## Arsenite Inducible Protein (aip-1), Caenorhabditis elegans

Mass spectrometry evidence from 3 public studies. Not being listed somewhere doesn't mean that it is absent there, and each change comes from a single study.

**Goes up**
  whole L1 larvae of Caenorhabditis elegans (wild type N2) | UV-B (60 mJ/cm2, 6 h) vs mock treatment | 2.5-fold (n=5)
  whole L1 larvae of Caenorhabditis elegans lin-52(n771) mutants | UV-B (60 mJ/cm2, 6 h) vs mock treatment | 2.8-fold (n=5)
  whole Caenorhabditis elegans worms | ufd-3 mutant vs wild type | 2.9-fold (n=3)
  1-day-old adult Caenorhabditis elegans sek-1 mutant worms | cisplatin (300 ug/ml, 6 h) vs untreated, in sek-1 mutants | 3.5-fold (n=4)